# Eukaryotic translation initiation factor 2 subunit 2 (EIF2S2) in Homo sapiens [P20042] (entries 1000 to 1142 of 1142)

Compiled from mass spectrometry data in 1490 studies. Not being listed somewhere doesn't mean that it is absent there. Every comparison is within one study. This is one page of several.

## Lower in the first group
• human hiPSC-derived Ngn2-induced neurons vs human hiPSCs; Ngn2-induced neurons (18 days) vs hiPSCs: 2.1× (n=2)
• H9 human embryonic stem cells differentiating into induced neurons by NGN2 induction; day 1 vs day 0 of neuronal differentiation: 1.6× (n=2)
• H9 human embryonic stem cells differentiating into induced neurons by NGN2 induction; day 2 vs day 0 of neuronal differentiation: 1.9× (n=2)
• H9 human embryonic stem cells differentiating into induced neurons by NGN2 induction; day 4 vs day 0 of neuronal differentiation: 2× (n=2)
• H9 human embryonic stem cells differentiating into induced neurons by NGN2 induction; day 6 vs day 0 of neuronal differentiation: 1.9× (n=2); this study has 3 more such comparisons
• human iPSC-derived NGN2-induced glial-free excitatory neurons (igNeurons) differentiated from iPSCs; 9 days of differentiation vs undifferentiated iPSCs: 2.3× (n=3)
• human iPSC-derived NGN2-induced glial-free excitatory neurons (igNeurons) differentiated from iPSCs; day 40 neurons vs undifferentiated iPSCs: 2.9× (n=3)
• human iPSC-derived cells carrying doxycycline-inducible NGN2, cultured feeder-free; day 14 of neuronal induction vs undifferentiated iPSCs: 1.5× (n=3)
• human iPSC-derived cardiomyocytes; day 60 vs day 5 of maturation, cTnC D65A mutant: 5.1× (n=3)
• human KOLF2.1J iPSCs differentiated into neurons in culture; day 7 of neuronal differentiation vs undifferentiated iPSCs: 1.6× (n=5)
• human KOLF2.1J iPSCs differentiated into neurons in culture; day 10 of neuronal differentiation vs undifferentiated iPSCs: 1.7× (n=5)
• human KOLF2.1J iPSCs differentiated into neurons in culture; day 14 of neuronal differentiation vs undifferentiated iPSCs: 1.8× (n=5)
• human KOLF2.1J iPSCs differentiated into neurons in culture; day 21 of neuronal differentiation vs undifferentiated iPSCs: 2.2× (n=5)
• human KOLF2.1J iPSCs differentiated into neurons in culture; day 28 of neuronal differentiation vs undifferentiated iPSCs: 1.7× (n=5)
• human NGN3-inducible iPSC-derived neurons (NGN3m line) differentiated in culture; day 5 vs day 0 of doxycycline-induced NGN3 differentiation: 1.9× (n=3)
• human LUHMES cells differentiated towards neurons in culture; day 15 of differentiation vs day 0, wild type: 1.8× (n=3)
• human MDA-MB-231 triple-negative breast cancer cells; radioresistant vs parental (radiosensitive): 1.7× (n=3)
• human MOLM-13 acute myeloid leukemia cells; 0.5 µM decitabine vs untreated: 1.5× (n=4)
• 3D neural stem cell spheroids derived from human SBAD2 iPSCs by neural induction vs human SBAD2 induced pluripotent stem cells; day 21 neural stem cells vs day 0 iPSCs: 2.1× (n=5)
• formalin-fixed paraffin-embedded pancreas tissue from people; pancreatoblastoma vs normal: 2× (n=9)
• formalin-fixed paraffin-embedded pancreas tissue from people; pancreatic ductal adenocarcinoma vs normal: 1.8× (n=9)
• human erythrocytes isolated from peripheral blood vs human circulating reticulocytes isolated from peripheral blood; erythrocytes vs circulating reticulocytes: 12× (n=4)
• human ReNcell neural stem cells differentiated into neurons; day 8 vs day 0 of neuronal induction, 2D culture: 1.4× (n=2)
• human ReNcell neural stem cells differentiated into neurons; day 18 vs day 0 of neuronal induction, 2D culture: 1.4× (n=2)
• human SH-SY5Y neuroblastoma cells; differentiated vs undifferentiated, wild type: 1.7× (n=3)
• formalin-fixed paraffin-embedded testis biopsies from men with azoospermia; hypospermatogenesis vs obstructive azoospermia with normal spermatogenesis: 2.6× (n=9)
• formalin-fixed paraffin-embedded testis biopsies from men with azoospermia; Sertoli cell only syndrome vs obstructive azoospermia with normal spermatogenesis: 6.2× (n=9)
• human WaGa Merkel cell carcinoma cells; TA shRNA knockdown vs wild type (10 days): 1.5× (n=3)

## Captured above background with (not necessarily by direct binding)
• anti-HA pull-downs from human A549 cells expressing HA-tagged viral proteins; HA-SARS-CoV ORF9b pull-down vs control pull-down: 3.2× (n=4)
• human cerebrospinal fluid peptides in the flow-through of mixed-mode anion exchange glycopeptide enrichment; nanoparticle set A enrichment vs no nanoparticles: quantified only in Nanoparticle A (n=2)
• affinity purifications from human cells expressing SARS-CoV-2 Nsp1; Nsp1 pull-down vs control pull-down: 2400× (n=3)
• Sid-bait resin pull-downs from human cultured cells; Sid bait pull-down vs resin without bait, untreated cells: quantified only in untreated, Sid (n=3)
• Sid-bait resin pull-downs from human cultured cells; Sid bait pull-down vs resin without bait, monensin-treated cells: quantified only in monensin, Sid (n=3)
• BioID streptavidin pull-downs of BirA*-GR from human Flp-In T-REx 293 cells vs streptavidin pull-downs of BirA* control from human Flp-In T-REx 293 cells; BirA*-GR pull-down vs BirA* alone, both with dexamethasone: 13× (n=2)
• BioID streptavidin pull-downs of BirA*-GR from human Flp-In T-REx 293 cells vs streptavidin pull-downs of BirA* control from human Flp-In T-REx 293 cells; BirA*-GR pull-down vs BirA* alone, both vehicle-treated: 4.3× (n=2)
• streptavidin BioID pull-downs from human HEK293 T-REx Flp-In cells; BirA*-METTL16 (N-terminal) pull-down vs NLS-BirA*: 2.1× (n=3)
• chromatin immunoprecipitates from doxycycline-induced human H9-TCF7L1 embryonic stem cells; anti-FLAG (FLAG-TCF7L1) pull-down vs IgG control: 6.6× (n=3)
• anti-GFP pull-downs from human HEK293 cells expressing ZCCHC4-GFP vs anti-GFP pull-downs from human HEK293 cells expressing GFP; ZCCHC4-GFP pull-down vs GFP alone: 2.8× (n=6)
• StrepTactin pull-downs from human HEK293 Flp-In T-REx cells; wild-type FUBI-eS30-StHA pull-down vs HASt-GFP pull-down: quantified only in FUBI-eS30 WT (n=3)
• StrepTactin pull-downs from human HEK293 Flp-In T-REx cells; G73,74A FUBI-eS30-StHA pull-down vs HASt-GFP pull-down: quantified only in G73,74A mutant (n=3)
• anti-ADAR1 pull-downs from human Flp-In T-REx 293 cells vs anti-IgG pull-downs from human Flp-In T-REx 293 cells; anti-ADAR1 IP vs IgG IP: quantified only in ADAR1 IP (n=6)
• pull-downs with recombinant AMP-Rlig1 from lysates of human HEK293 Rlig1-knockout cells vs pull-downs with beads alone from lysates of human HEK293 Rlig1-knockout cells; AMP-Rlig1 pull-down vs bead control, unstressed cells: 5.9× (n=3)
• pull-downs with recombinant AMP-Rlig1 from lysates of human HEK293 Rlig1-knockout cells vs pull-downs with beads alone from lysates of human HEK293 Rlig1-knockout cells; AMP-Rlig1 pull-down vs bead control, menadione-treated cells: 6.5× (n=3)
• pull-downs with recombinant K57A-Rlig1 from lysates of human HEK293 Rlig1-knockout cells vs pull-downs with beads alone from lysates of human HEK293 Rlig1-knockout cells; K57A-Rlig1 pull-down vs bead control, menadione-treated cells: 2.9× (n=3)
• acyl-biotin exchange streptavidin pull-downs from human HEK293 cells; hydroxylamine-treated (S-palmitoylated protein enrichment) vs no hydroxylamine control: 5.5× (n=4)
• anti-HA immunoprecipitates from human HEK293 Flp-In T-REx FAM136A knockout cells grown on glucose; HA-CCDC127 pull-down vs mock, both in FAM136A knockout cells: 2.7× (n=4)
• StrepII pull-downs from human HEK293T cells; StrepII-GIGYF2 pull-down vs mock transfection beads: 2.3× (n=3)
• StrepII pull-downs from human HEK293T cells; StrepII-GIGYF2 pull-down with RNase A vs mock transfection beads: 3.2× (n=3)
• anti-GFP pull-downs from human HEK293T cells transiently expressing split-Venus fragments; FAM134C homodimer pull-down vs Venus fragments alone: 3.1× (n=3)
• streptavidin pull-downs of biotinylated proteins from human HEK293T cells; APEX2-HspB2 with equimolar HspB3 vs APEX2-NLS control: 2.3× (n=2)
• anti-dsRNA antibody pull-downs from RNase T1-treated human HEK293T cell lysate; K1 anti-dsRNA antibody pull-down vs control, after RNase T1 treatment: quantified only in K1 antibody (n=4)
• anti-HA pull-downs from human HEK293T cells transiently expressing HA-tagged proteins; HA-PRRC2B long pull-down vs HA-mCherry control: 65× (n=4)
• anti-HA pull-downs from human HEK293T cells transiently expressing HA-tagged proteins; HA-PRRC2B short pull-down vs HA-mCherry control: 56× (n=4)
• native mononucleosome chromatin immunoprecipitates from human HEK293T cells; VPS72 antibody IP vs GFP antibody IP: quantified only in VPS72 IP (n=2)
• anti-FLAG pull-downs from human MDA-MB-231 cells; SpCas9-Flag pull-down vs empty-vector control pull-down: 6.1× (n=3)
• streptavidin pull-downs of biotinylated proteins from human MRC-5/hTERT lung fibroblasts expressing TurboID fusions; STAT1-TurboID vs TurboID-GFP, both with IFN-α2 for 20 min: 13× (n=3)
• RNA pull-downs from differentiated primary human skeletal muscle myotubes; TMEM9B-AS1 RNA pull-down vs negative control RNA pull-down: 15× (n=3)
• StrepTactin pull-downs from in vitro translation reactions in rabbit reticulocyte lysate; TwinStrep-CCT1 pull-down vs mock translation: quantified only in CCT1 bait (n=3)
• nucleic acid affinity pull-downs from lysates of human THP-1 cells; poly(I:C) vs poly(C): 190× (n=4)
• anti-GFP pull-downs from human U2OS cells; GFP-TPX2 pull-down vs GFP alone: quantified only in GFP-TPX2 (n=3)
• streptavidin pull-downs of APEX-biotinylated proteins from tetracycline-induced human U2OS cells under sodium arsenate stress; G3BP1-APEX vs NES-APEX pull-down, both with QUMA-1 and arsenate stress: 2.5× (n=4)
• anti-ARID1A co-immunoprecipitations from human UROtsa urothelial cells; ARID1A antibody pull-down vs IgG control: 4× (n=3)
• pull-downs from lysates of BRCA1-corrected human UWB1.289 ovarian cancer cells; MXP probe pull-down vs DMSO beads: quantified only in Corrected MXP (n=2)
• pull-downs from lysates of BRCA1-corrected human UWB1.289 ovarian cancer cells; MXP probe pull-down vs negative-control probe MXP-NC: quantified only in Corrected MXP (n=2)

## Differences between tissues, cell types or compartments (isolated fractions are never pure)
• Homo sapiens A549 cells; late vs early endosomes, infected without amphotericin B: 1.5× lower (n=3)
• Homo sapiens CD4+ T cells; nucleus vs cytosol, resting cells: 2.2× lower (n=3)
• Homo sapiens CD4+ T cells; membrane/organelle fraction vs cytosol, resting cells: 2.7× lower (n=3)
• cortical brain tissue of healthy adult humans; isolated cerebral vessels vs bulk cortical tissue: 2.3× lower (n=4)
• Homo sapiens cultured cells; nucleus vs cytoplasm in mock-infected cells: 3.1× higher (n=4)
• conditioned medium of human DiFi colorectal cancer cells; exomeres vs extracellular vesicle pellet, 3D culture: 8.7× lower (n=3)
• conditioned medium of human DiFi colorectal cancer cells; supermeres vs extracellular vesicle pellet, 3D culture: quantified only in EV pellet 3D (n=3)
• laser-capture microdissected formalin-fixed lung tissue from humans; fibroblastic foci vs IPF alveoli: 2.6× higher (n=12)
• Homo sapiens foreskin fibroblasts; nuclear vs cytoplasmic fraction, mock-infected: 1.7× lower (n=3)
• Homo sapiens HEK293F cells; nuclear fraction vs cytoplasmic fraction: 4× lower (n=4)
• Homo sapiens; hepatic stellate cells vs hepatocytes: 2.5× higher (n=3)
• Homo sapiens; HUVECs vs iPSCs: 1.8× higher (n=3)
• Homo sapiens; KURAMOCHI vs NIHOVCAR3 cells: 1.6× lower (n=6)
• Homo sapiens; liver sinusoidal endothelial cells vs hepatocytes: 2.1× higher (n=3)
• human neural stem cells; nucleus vs whole cell input: 1.5× higher (n=4)
• human neural stem cells; nucleus vs cytosol: 1.7× higher (n=4)
• Homo sapiens; islets vs exocrine tissue, non-pregnant: 2× lower (n=6)
• Homo sapiens; PC3 vs 22RV1 cells, both vehicle controls in full medium: 1.9× higher (n=2)
• Homo sapiens; RKO cells vs iPSCs: 1.8× higher (n=3)
• human SW480 colorectal cancer cells; small extracellular vesicles vs cell lysate: 1.8× lower (n=3)
• human SW480 colorectal cancer cells; small membrane-bound remnants vs cell lysate: 2.3× higher (n=3)
• Homo sapiens trophectoderm stem cells; extracellular vesicles vs whole cell lysate: 2.5× lower (n=6)

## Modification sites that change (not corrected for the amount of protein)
• K276 ubiquitination (diGly remnant on lysine) (P20042): human SH-SY5Y cells; CCNF knockout vs wild type: 4.1× lower (n=4)
• S105 phosphorylation (P20042): human 5637 bladder cancer cells; hypoxia and glucose deprivation vs normoxia and glucose-replete: 3.6× higher (n=3)
• S105 phosphorylation (P20042): FACS-sorted erythroid cells from in vitro differentiation of human CD34+ hematopoietic stem and progenitor cells; orthochromatic stage vs polychromatophilic stage: 2.3× higher (n=4)
• S105 phosphorylation (P20042): human H1975 lung adenocarcinoma cells; osimertinib-resistant AZR4 vs sensitive parental, both treated with 50 nM osimertinib for 1 h: 1.5× lower (n=3)
• S105 phosphorylation (P20042): mononuclear cells from acute myeloid leukemia patient blood, snap-frozen; overnight delay vs direct processing, both snap-frozen: quantified only in overnight, snap-frozen (n=2)
• S105 phosphorylation (P20042): human MDA-MB-231 breast cancer cells; 500 nM HSND80 (4 h) vs DMSO: 2× higher (n=4)
• S105 phosphorylation (P20042): human retinal pigment epithelial cells; USP7 inhibitor (2 h) vs untreated: 2.7× higher (n=3)
• S105 phosphorylation (P20042): human retinal pigment epithelial cells; USP7 inhibitor (4 h) vs untreated: 3.8× higher (n=2)
• S105 phosphorylation (P20042): human retinal pigment epithelial cells; okadaic acid vs untreated: 8.4× higher (n=3)
• S105 phosphorylation (P20042): human SW-480 colorectal adenocarcinoma cells; LB-100 (4 µM, 12 h) vs untreated: 2.6× higher (n=4)
• S105 phosphorylation (P20042): human U251 glioblastoma cells; 10 µM L41 (72 h) vs untreated: 3.1× lower (n=4)
• S105 phosphorylation (P20042): human U2OS cells; thapsigargin (1 h) vs DMSO control: 3.5× higher (n=4)
• S105 phosphorylation (P20042): human U2OS cells; thapsigargin with PERK inhibitor (2 h) vs thapsigargin alone (1 h): 3.1× lower (n=4)
• S13 phosphorylation (P20042): human RPE1 epithelial cells; DYRK1B-SFB overexpression (doxycycline, 36 h) vs DYRK1B control line: 2.9× higher (n=2)
• S13 phosphorylation (P20042): human skin-derived mast cells cultured from skin; SCF (30 min) vs untreated: 1.9× higher (n=3)
• S13 phosphorylation (P20042): human skin-derived mast cells cultured from foreskin tissue; SCF (30 min) vs untreated: 1.9× higher (n=3)
• S13 phosphorylation (P20042): human SW-480 colorectal adenocarcinoma cells; LB-100 (4 µM, 12 h) vs untreated: 2.2× higher (n=4)
• S2 phosphorylation (P20042): human 59M ovarian cancer cells; CT45 siRNA vs control siRNA, untreated: 1.7× lower (n=4)
• S2 phosphorylation (P20042): human primary CD8+ T cells; prostaglandin E2 vs untreated: 3.2× higher (n=5)
• S2 phosphorylation (P20042): human foreskin fibroblast HFF-1 cells; monkeypox virus infection (24 h) vs mock: 1.6× higher (n=5)
• S2 phosphorylation (P20042): human HMEC-1 microvascular endothelial cells; cardiac progenitor cell EVs (30 min) vs PBS: 2.3× lower (n=3)
• S2 phosphorylation (P20042): human MCF7 breast cancer cells; long-term oestrogen deprivation (LTED) vs estradiol-supplemented wild type: 3.6× lower (n=3)
• S2 phosphorylation (P20042): human OVCAR5 ovarian cancer cells; cisplatin for 24 h vs untreated, V5 control cells: 1.7× lower (n=4)
• S2 phosphorylation (P20042): human OVCAR5 ovarian cancer cells; cisplatin for 24 h vs untreated, V5-CT45 cells: 2× lower (n=4)
• S2 phosphorylation (P20042): human retinal pigment epithelial cells; okadaic acid vs untreated: 1.5× lower (n=3)
• S2 phosphorylation (P20042): human RMS559 rhabdomyosarcoma cells (FGFR4 V550L); LY2874455 (100 nM) vs FGF1 (100 ng/ml): 11× lower (n=3)
• S2 phosphorylation (P20042): human RPE-1 retinal pigment epithelial cells; kinase-dead DYRK1A(K188R)-SFB vs wild-type DYRK1A-SFB overexpression: 1.4× lower (n=4)
• S2 phosphorylation (P20042): human SW837 colorectal cancer cells; MRTX1257 (72 h) vs DMSO: 2.8× lower (n=4)
• S2 phosphorylation (P20042): human U251 glioblastoma cells; 10 µM L41 (72 h) vs untreated: 1.9× lower (n=4)
• S39 phosphorylation (P20042): human PANC-1 pancreatic carcinoma cells; vvDD-IL2 vaccinia virus infection vs mock: 1.5× higher (n=4)
• S67 phosphorylation (P20042): human 5637 bladder cancer cells; hypoxia and glucose deprivation vs normoxia and glucose-replete: 2.6× higher (n=3)
• S67 phosphorylation (P20042): human HaCaT cells; 10% serum (10 min) vs untreated: 1.9× lower (n=4)
• S67 phosphorylation (P20042): human HCT116 cells; Salmonella infection (30 min) vs uninfected: 1.7× higher (n=3)
• S67 phosphorylation (P20042): human HCT116 cells; Salmonella infection (2 h) vs uninfected: 1.7× higher (n=3)
• S67 phosphorylation (P20042): human OVCAR5 ovarian cancer cells; cisplatin for 24 h vs untreated, V5 control cells: 2.5× lower (n=4)
• S67 phosphorylation (P20042): human OVCAR5 ovarian cancer cells; cisplatin for 24 h vs untreated, V5-CT45 cells: 2× lower (n=4)
• S67 phosphorylation (P20042): human RPE-1 retinal pigment epithelial cells; DYRK1A(WT)-SFB overexpression vs parental: 1.8× higher (n=4)
• S67 phosphorylation (P20042): human RPE-1 retinal pigment epithelial cells; kinase-dead DYRK1A(K188R)-SFB vs wild-type DYRK1A-SFB overexpression: 1.5× lower (n=4)
• S67 phosphorylation (P20042): human SW-480 colorectal adenocarcinoma cells; LB-100 (4 µM, 12 h) vs untreated: 2.9× higher (n=4)
• S67 phosphorylation (P20042): human SW837 colorectal cancer cells; MRTX1257 (72 h) vs DMSO: 2.1× lower (n=4)
• T11 phosphorylation (P20042): human DLD-1 cells; 10% serum (10 min) vs untreated: 2.8× lower (n=4)
• T111 phosphorylation (P20042): human 5637 bladder cancer cells; hypoxia and glucose deprivation vs normoxia and glucose-replete: 2.3× higher (n=3)
• T111 phosphorylation (P20042): human 59M ovarian cancer cells; CT45 siRNA vs control siRNA, carboplatin: 1.6× lower (n=4)
• T111 phosphorylation (P20042): FACS-sorted erythroid cells from in vitro differentiation of human CD34+ hematopoietic stem and progenitor cells; orthochromatic stage vs polychromatophilic stage: 2.1× higher (n=4)
• T111 phosphorylation (P20042): human retinal pigment epithelial cells; USP7 inhibitor (2 h) vs untreated: 2.7× higher (n=3)
• T111 phosphorylation (P20042): human retinal pigment epithelial cells; USP7 inhibitor (4 h) vs untreated: 2.8× higher (n=2)
• T111 phosphorylation (P20042): human retinal pigment epithelial cells; okadaic acid vs untreated: 3.8× higher (n=3)
• T111 phosphorylation (P20042): human RPE-1 retinal pigment epithelial cells; DYRK1A(WT)-SFB overexpression vs parental: 1.6× higher (n=4)
• T111 phosphorylation (P20042): human RPE-1 retinal pigment epithelial cells; kinase-dead DYRK1A(K188R)-SFB vs wild-type DYRK1A-SFB overexpression: 1.5× lower (n=4)
• T111 phosphorylation (P20042): human U251 glioblastoma cells; 10 µM L41 (72 h) vs untreated: 1.8× lower (n=4)
• T111 phosphorylation (P20042): human U2OS cells; thapsigargin (1 h) vs DMSO control: 2.8× higher (n=4)
• T111 phosphorylation (P20042): human U2OS cells; thapsigargin with PERK inhibitor (2 h) vs thapsigargin alone (1 h): 2.6× lower (n=4)
• T31 phosphorylation (P20042): human PANC-1 pancreatic carcinoma cells; vvDD-IL2 vaccinia virus infection vs mock: 1.6× higher (n=4)
• T31 phosphorylation (P20042): differentiated human SGBS adipocytes at day 12; 2 µM rosiglitazone vs solvent control: quantified only in solvent (n=4)
• T31 phosphorylation (P20042): differentiated human SGBS adipocytes at day 12 vs human SGBS preadipocytes; differentiated adipocytes (solvent) vs preadipocytes: quantified only in solvent (n=4)
• T31 phosphorylation (P20042): human SU-DHL-4 cells; additional 10% serum (10 min) vs untreated: 9.2× higher (n=4)
• T322 phosphorylation (P20042): human retinal pigment epithelial cells; USP7 inhibitor (2 h) vs untreated: 1.4× lower (n=3)